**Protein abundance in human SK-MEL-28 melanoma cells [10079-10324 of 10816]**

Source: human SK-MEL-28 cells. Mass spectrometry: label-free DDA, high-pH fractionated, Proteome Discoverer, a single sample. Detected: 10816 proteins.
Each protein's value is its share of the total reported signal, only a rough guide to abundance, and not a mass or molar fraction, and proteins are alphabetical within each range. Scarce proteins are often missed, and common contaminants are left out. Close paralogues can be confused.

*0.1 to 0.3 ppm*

| Gene | Description |
| --- | --- |
| ABCG2 | Broad substrate specificity ATP-binding cassette transporter ABCG2 |
| ACVR2A | Activin receptor type-2A |
| AGAP2 | Arf-GAP with GTPase, ANK repeat and PH domain-containing protein 2 |
| AIFM3 | Apoptosis-inducing factor 3 |
| AJM1 | Apical junction component 1 homolog |
| AKAP5 | A-kinase anchor protein 5 |
| AMER1 | APC membrane recruitment protein 1 |
| ARHGEF38 | Rho guanine nucleotide exchange factor 38 |
| ARID5A | AT-rich interactive domain-containing protein 5A |
| ARRDC3 | Arrestin domain-containing protein 3 |
| ATP13A5 | Probable cation-transporting ATPase 13A5 |
| ATP6V0A4 | V-type proton ATPase 116 kDa subunit a 4 |
| AVIL | Advillin |
| BCDIN3D | RNA 5'-monophosphate methyltransferase |
| BCL2L14 | Apoptosis facilitator Bcl-2-like protein 14 |
| C14orf93 | Uncharacterized protein C14orf93 |
| CA4 | Carbonic anhydrase 4 |
| CAPN9 | Calpain-9 |
| CCDC142 | Coiled-coil domain-containing protein 142 |
| CCDC32 | Coiled-coil domain-containing protein 32 |
| CCDC80 | Coiled-coil domain-containing protein 80 |
| CCND2 | G1/S-specific cyclin-D2 |
| CCSER1 | Serine-rich coiled-coil domain-containing protein 1 |
| CEP72 | Centrosomal protein of 72 kDa |
| CHIC1 | Cysteine-rich hydrophobic domain-containing protein 1 |
| CHST2 | Carbohydrate sulfotransferase 2 |
| CNNM1 | Metal transporter CNNM1 |
| COL17A1 | Collagen alpha-1(XVII) chain |
| COPRS | Coordinator of PRMT5 and differentiation stimulator |
| COQ2 | 4-hydroxybenzoate polyprenyltransferase, mitochondrial |
| CRABP1 | Cellular retinoic acid-binding protein 1 |
| CRACR2B | EF-hand calcium-binding domain-containing protein 4A |
| CRISPLD1 | Cysteine-rich secretory protein LCCL domain-containing 1 |
| CRYBB1 | Beta-crystallin B1 |
| CRYM | Ketimine reductase mu-crystallin |
| CT45A10 | Cancer/testis antigen family 45 member A10 |
| CTDSP2 | Carboxy-terminal domain RNA polymerase II polypeptide A small phosphatase 2 |
| CXCL16 | C-X-C motif chemokine 16 |
| CYP24A1 | 1,25-dihydroxyvitamin D(3) 24-hydroxylase, mitochondrial |
| CYP26B1 | Cytochrome P450 26B1 |
| CYP27C1 | Cytochrome P450 27C1 |
| CYP2U1 | Cytochrome P450 2U1 |
| CYP2W1 | Cytochrome P450 2W1 |
| CYRIA | CYFIP-related Rac1 interactor A |
| DCAF4 | DDB1- and CUL4-associated factor 4 |
| DCBLD1 | Discoidin, CUB and LCCL domain-containing protein 1 |
| DGKE | Diacylglycerol kinase epsilon |
| DIRAS1 | GTP-binding protein Di-Ras1 |
| DKK1 | Dickkopf-related protein 1 |
| DKK3 | Dickkopf-related protein 3 |
| DMBT1 | Scavenger receptor cysteine-rich domain-containing protein DMBT1 |
| DMRTA2 | Doublesex- and mab-3-related transcription factor A2 |
| DNM3 | Dynamin-3 |
| E2F2 | Transcription factor E2F2 |
| E2F7 | Transcription factor E2F7 |
| EGLN2 | Prolyl hydroxylase EGLN2 |
| ENPP3 | Ectonucleotide pyrophosphatase/phosphodiesterase family member 3 |
| EPHB6 | Ephrin type-B receptor 6 |
| EPHX4 | Epoxide hydrolase 4 |
| FAM171A2 | Protein FAM171A2 |
| FAM200A | Protein FAM200A |
| FANCM | Fanconi anemia group M protein |
| FBXL16 | F-box/LRR-repeat protein 16 |
| FGFRL1 | Fibroblast growth factor receptor-like 1 |
| FGL1 | Fibrinogen-like protein 1 |
| FOXP2 | Forkhead box protein P2 |
| FRS2 | Fibroblast growth factor receptor substrate 2 |
| G2E3 | G2/M phase-specific E3 ubiquitin-protein ligase |
| GALNT13 | Polypeptide N-acetylgalactosaminyltransferase 13 |
| GCNT1 | Beta-1,3-galactosyl-O-glycosyl-glycoprotein beta-1,6-N-acetylglucosaminyltransferase |
| GEM | GTP-binding protein GEM |
| GGT5 | Glutathione hydrolase 5 proenzyme |
| GGT6 | Glutathione hydrolase 6 |
| GJA5 | Gap junction alpha-5 protein |
| GK5 | Glycerol kinase 5 |
| GKAP1 | G kinase-anchoring protein 1 |
| GLS2 | Glutaminase liver isoform, mitochondrial |
| GNA14 | Guanine nucleotide-binding protein subunit alpha-14 |
| GOLGA8G | Putative golgin subfamily A member 8F/8G |
| GPX3 | Glutathione peroxidase 3 |
| GRIK2 | Glutamate receptor ionotropic, kainate 2 |
| GUCY1A2 | Guanylate cyclase soluble subunit alpha-2 |
| HOXA1 | Homeobox protein Hox-A1 |
| HOXB13 | Homeobox protein Hox-B13 |
| HOXB6 | Homeobox protein Hox-B6 |
| HR | Lysine-specific demethylase hairless |
| HS6ST2 | Heparan-sulfate 6-O-sulfotransferase 2 |
| HSD3B1 | 3 beta-hydroxysteroid dehydrogenase/Delta 5-->4-isomerase type 1 |
| HSD3B7 | 3 beta-hydroxysteroid dehydrogenase type 7 |
| HSPB2 | Heat shock protein beta-2 |
| IL4R | Interleukin-4 receptor subunit alpha |
| INSIG1 | Insulin-induced gene 1 protein |
| IRAK2 | Interleukin-1 receptor-associated kinase-like 2 |
| JPH2 | Junctophilin-2 |
| KCNK1 | Potassium channel subfamily K member 1 |
| KCNQ1 | Potassium voltage-gated channel subfamily KQT member 1 |
| KLHL9 | Kelch-like protein 9 |
| LANCL3 | LanC-like protein 3 |
| LDB3 | LIM domain-binding protein 3 |
| LIMS4 | LIM and senescent cell antigen-like-containing domain protein 4 |
| LIN7A | Protein lin-7 homolog A |
| LIN7B | Protein lin-7 homolog B |
| LRATD1 | Protein LRATD1 |
| LRRC3 | Leucine-rich repeat-containing protein 3 |
| LRRCC1 | Leucine-rich repeat and coiled-coil domain-containing protein 1 |
| LURAP1L | Leucine rich adaptor protein 1-like |
| LY6D | Lymphocyte antigen 6D |
| LYRM1 | LYR motif-containing protein 1 |
| MAGEA1 | Melanoma-associated antigen 1 |
| MCPH1 | Microcephalin |
| MICU3 | Calcium uptake protein 3, mitochondrial |
| MLH3 | DNA mismatch repair protein Mlh3 |
| MMP16 | Matrix metalloproteinase-16 |
| MR1 | Major histocompatibility complex class I-related protein 1 |
| MUC16 | Mucin-16 |
| MYBL1 | Myb-related protein A |
| MYPN | Myopalladin |
| MYT1 | Myelin transcription factor 1 |
| NEGR1 | Neuronal growth regulator 1 |
| NEK11 | Serine/threonine-protein kinase Nek11 |
| NEMP2 | Nuclear envelope integral membrane protein 2 |
| NFASC | Neurofascin |
| NICN1 | Nicolin-1 |
| NOXA1 | NADPH oxidase activator 1 |
| NPW | Neuropeptide W |
| NRN1 | Neuritin |
| NSUN7 | Putative methyltransferase NSUN7 |
| NTSR1 | Neurotensin receptor type 1 |
| PAX2 | Paired box protein Pax-2 |
| PCDHB11 | Protocadherin beta-11 |
| PCDHB14 | Protocadherin beta-14 |
| PCDHGA10 | Protocadherin gamma-A10 |
| PCNX1 | Pecanex-like protein 1 |
| PDCD1LG2 | Programmed cell death 1 ligand 2 |
| PDE7A | High affinity 3',5'-cyclic-AMP phosphodiesterase 7A |
| PDGFRB | Platelet-derived growth factor receptor beta |
| PGLYRP2 | N-acetylmuramoyl-L-alanine amidase |
| PLEKHS1 | Pleckstrin homology domain-containing family S member 1 |
| PLVAP | Plasmalemma vesicle-associated protein |
| PNMA2 | Paraneoplastic antigen Ma2 |
| PPP1R15B | Protein phosphatase 1 regulatory subunit 15B |
| PRADC1 | Protease-associated domain-containing protein 1 |
| PRICKLE1 | Prickle-like protein 1 |
| PRSS22 | Brain-specific serine protease 4 |
| RASGRF2 | Ras-specific guanine nucleotide-releasing factor 2 |
| RASGRP2 | RAS guanyl-releasing protein 2 |
| RASSF6 | Ras association domain-containing protein 6 |
| RCBTB2 | RCC1 and BTB domain-containing protein 2 |
| RCSD1 | CapZ-interacting protein |
| REEP2 | Receptor expression-enhancing protein 2 |
| RGMB | Repulsive guidance molecule B |
| RRAGB | Ras-related GTP-binding protein B |
| RWDD2A | RWD domain-containing protein 2A |
| SAT1 | Diamine acetyltransferase 1 |
| SEMA4F | Semaphorin-4F |
| SGSM2 | Small G protein signaling modulator 2 |
| SHANK1 | SH3 and multiple ankyrin repeat domains protein 1 |
| SHOX2 | Short stature homeobox protein 2 |
| SKAP2 | Src kinase-associated phosphoprotein 2 |
| SLC22A3 | Solute carrier family 22 member 3 |
| SLC25A21 | Mitochondrial 2-oxodicarboxylate carrier |
| SLC27A6 | Long-chain fatty acid transport protein 6 |
| SLC2A10 | Solute carrier family 2, facilitated glucose transporter member 10 |
| SLC2A12 | Solute carrier family 2, facilitated glucose transporter member 12 |
| SLC35A1 | CMP-sialic acid transporter |
| SLC38A3 | Sodium-coupled neutral amino acid transporter 3 |
| SLC38A5 | Sodium-coupled neutral amino acid transporter 5 |
| SLC45A4 | Solute carrier family 45 member 4 |
| SLC66A2 | Solute carrier family 66 member 2 |
| SLC6A11 | Sodium- and chloride-dependent GABA transporter 3 |
| SLC9A2 | Sodium/hydrogen exchanger 2 |
| SMO | Protein smoothened |
| SMOC1 | SPARC-related modular calcium-binding protein 1 |
| SNCAIP | Synphilin-1 |
| SOBP | Sine oculis-binding protein homolog |
| SOWAHA | Ankyrin repeat domain-containing protein SOWAHA |
| SOX12 | Transcription factor SOX-12 |
| SOX21 | Transcription factor SOX-21 |
| SPATA2L | Spermatogenesis-associated protein 2-like protein |
| SPATA31E1 | Spermatogenesis-associated protein 31E1 |
| ST6GALNAC3 | Alpha-N-acetylgalactosaminide alpha-2,6-sialyltransferase 3 |
| STK33 | Serine/threonine-protein kinase 33 |
| SULT1B1 | Sulfotransferase 1B1 |
| TAPBPL | Tapasin-related protein |
| TBKBP1 | TANK-binding kinase 1-binding protein 1 |
| TCF4 | Transcription factor 4 |
| TCP11L2 | T-complex protein 11-like protein 2 |
| TENT5A | Terminal nucleotidyltransferase 5A |
| TFF2 | Trefoil factor 2 |
| TFR2 | Transferrin receptor protein 2 |
| TGFA | Protransforming growth factor alpha |
| TLCD1 | TLC domain-containing protein 1 |
| TLE4 | Transducin-like enhancer protein 4 |
| TLX3 | T-cell leukemia homeobox protein 3 |
| TMEM143 | Transmembrane protein 143 |
| TMEM35A | Novel acetylcholine receptor chaperone |
| TNFRSF11B | Tumor necrosis factor receptor superfamily member 11B |
| TPGS2 | Tubulin polyglutamylase complex subunit 2 |
| TRIM6 | Tripartite motif-containing protein 6 |
| TSC22D3 | TSC22 domain family protein 3 |
| TSPAN7 | Tetraspanin-7 |
| TTBK2 | Tau-tubulin kinase 2 |
| UBE2W | Ubiquitin-conjugating enzyme E2 W |
| USB1 | U6 snRNA phosphodiesterase 1 |
| USF1 | Upstream stimulatory factor 1 |
| UTP14C | U3 small nucleolar RNA-associated protein 14 homolog C |
| VANGL2 | Vang-like protein 2 |
| VSTM2L | V-set and transmembrane domain-containing protein 2-like protein |
| WBP1L | WW domain binding protein 1-like |
| WIPF3 | WAS/WASL-interacting protein family member 3 |
| XYLT1 | Xylosyltransferase 1 |
| ZBTB25 | Zinc finger and BTB domain-containing protein 25 |
| ZBTB34 | Zinc finger and BTB domain-containing protein 34 |
| ZCCHC24 | Zinc finger CCHC domain-containing protein 24 |
| ZDHHC2 | Palmitoyltransferase ZDHHC2 |
| ZIK1 | Zinc finger protein interacting with ribonucleoprotein K |
| ZKSCAN3 | Zinc finger protein with KRAB and SCAN domains 3 |
| ZNF124 | Zinc finger protein 124 |
| ZNF134 | Zinc finger protein 134 |
| ZNF182 | Zinc finger protein 182 |
| ZNF20 | Zinc finger protein 20 |
| ZNF202 | Zinc finger protein 202 |
| ZNF211 | Zinc finger protein 211 |
| ZNF224 | Zinc finger protein 224 |
| ZNF226 | Zinc finger protein 226 |
| ZNF234 | Zinc finger protein 234 |
| ZNF235 | Zinc finger protein 235 |
| ZNF256 | Zinc finger protein 256 |
| ZNF282 | Zinc finger protein 282 |
| ZNF283 | Zinc finger protein 283 |
| ZNF304 | Zinc finger protein 304 |
| ZNF33A | Zinc finger protein 33A |
| ZNF410 | Zinc finger protein 410 |
| ZNF417 | Zinc finger protein 417 |
| ZNF430 | Zinc finger protein 430 |
| ZNF432 | Zinc finger protein 432 |
| ZNF480 | Zinc finger protein 480 |
| ZNF558 | Zinc finger protein 558 |
| ZNF565 | Zinc finger protein 565 |
| ZNF628 | Zinc finger protein 628 |
| ZNF713 | Zinc finger protein 713 |
| ZNF721 | Zinc finger protein 721 |
| ZNF737 | Zinc finger protein 737 |
| ZNF792 | Zinc finger protein 792 |
| ZSCAN12 | Zinc finger and SCAN domain-containing protein 12 |
| ZSWIM3 | Zinc finger SWIM domain-containing protein 3 |